Title: DG 18:1_20:2

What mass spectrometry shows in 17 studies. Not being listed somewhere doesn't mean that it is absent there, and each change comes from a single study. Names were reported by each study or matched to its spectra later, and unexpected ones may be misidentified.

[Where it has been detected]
liver (Mus musculus) | 3 studies
MIA PaCa-2 cells (Homo sapiens) | 2 studies
17CM98 cells (Canis lupus familiaris) | 1 study
Abram cells (Canis lupus familiaris) | 1 study
Angus cells (Canis lupus familiaris) | 1 study
Bliley cells (Canis lupus familiaris) | 1 study
C2 cells (Canis lupus familiaris) | 1 study
CML10C2 cells (Canis lupus familiaris) | 1 study
CML6M cells (Canis lupus familiaris) | 1 study
CMT12 cells (Canis lupus familiaris) | 1 study
CMT27 cells (Canis lupus familiaris) | 1 study
CTAC cells (Canis lupus familiaris) | 1 study
Cindy-HSA cells (Canis lupus familiaris) | 1 study
D17 cells (Canis lupus familiaris) | 1 study
DH82 cells (Canis lupus familiaris) | 1 study
Den-HSA cells (Canis lupus familiaris) | 1 study
Gracie cells (Canis lupus familiaris) | 1 study
HMPOS cells (Canis lupus familiaris) | 1 study
Jones cells (Canis lupus familiaris) | 1 study
McKinley cells (Canis lupus familiaris) | 1 study
Moresco cells (Canis lupus familiaris) | 1 study
Nike cells (Canis lupus familiaris) | 1 study
OS24 cells (Canis lupus familiaris) | 1 study
OSA8 cells (Canis lupus familiaris) | 1 study
PARKS cells (Canis lupus familiaris) | 1 study
SB cells (Canis lupus familiaris) | 1 study
STSA-1 cells (Canis lupus familiaris) | 1 study
Tyler1 cells (Canis lupus familiaris) | 1 study
Tyler2 cells (Canis lupus familiaris) | 1 study
Yamane cells (Canis lupus familiaris) | 1 study
blood plasma (Homo sapiens) | 1 study
bone (Homo sapiens) | 1 study
adipose stem cells (Homo sapiens) | 1 study
MCF-7 cells (Homo sapiens) | 1 study
T-47D cells (Homo sapiens) | 1 study
A549 cells (Homo sapiens) | 1 study
PANC-1 cells (Homo sapiens) | 1 study
testis (Mus musculus) | 1 study
bone marrow-derived macrophages (Mus musculus) | 1 study
liver tumor (Mus musculus) | 1 study
CD8+ T cells (Mus musculus) | 1 study
brain (Mus musculus) | 1 study
white adipose tissue (Myotis lucifugus) | 1 study

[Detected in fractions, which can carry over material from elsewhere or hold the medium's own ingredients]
SH-SY5Y cells, endolysosomes (Homo sapiens) | 1 study
skeletal muscle, mitochondria (Mus musculus) | 1 study

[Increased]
human A549 lung cancer cells with doxycycline-inducible NRF2 shRNA and rescue construct; doxycycline vs no doxycycline, luciferase construct: 1.5× (n=4)
bone marrow-derived macrophages from male C57BL/6J mice; TLR2 ligand (48 h) vs untreated: 2.2× (n=4)
bone marrow-derived macrophages from male C57BL/6J mice; TLR3 ligand (48 h) vs untreated: 1.6× (n=4)
bone marrow-derived macrophages from male C57BL/6J mice; TLR4 ligand (48 h) vs untreated: 2.1× (n=4)
bone marrow-derived macrophages from male C57BL/6J mice; TLR7 ligand (48 h) vs untreated: 3.7× (n=4); this study has 2 more such comparisons
bone marrow-derived macrophages differentiated in culture from C57BL/6J mice; TLR7 ligand (48 h) vs untreated: 1.8× (n=4)
bone marrow-derived macrophages differentiated in culture from C57BL/6J mice; TLR9 ligand (48 h) vs untreated: 1.8× (n=4)
bone marrow-derived macrophages from C57BL/6J mice; TLR3 ligand (48 h) vs untreated, TRIF knockout: 1.7× (n=4)
liver of adult male mice; chronic 10% CCl4 vs olive oil control: 2.8× (n=6)

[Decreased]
human A549 lung cancer cells with doxycycline-inducible NRF2 shRNA and rescue construct; NRF2 Neh4,5 mutant vs luciferase construct, both with doxycycline: 2× (n=4)
bone marrow-derived macrophages from C57BL/6J mice, IFNAR knockout; TLR4 ligand plus interferon-gamma vs untreated, in IFNAR knockout cells: 1.8× (n=4)
activated OT-I CD8+ T cells from mice expanded in culture; phosphoethanolamine (1 day) vs control medium: 1.6× (n=5)
activated OT-I CD8+ T cells from mice expanded in culture; phosphoethanolamine (3 days) vs control medium: 1.7× (n=5)
activated OT-I CD8+ T cells from mice expanded in culture; phosphoethanolamine (5 days) vs control medium: 1.6× (n=5)
human MCF-7 breast cancer cells; giredestrant (1 nM, 7 days) vs DMSO: 1.8× (n=4)
human T-47D breast cancer cells; giredestrant plus palbociclib (7 days) vs DMSO: 2.3× (n=4)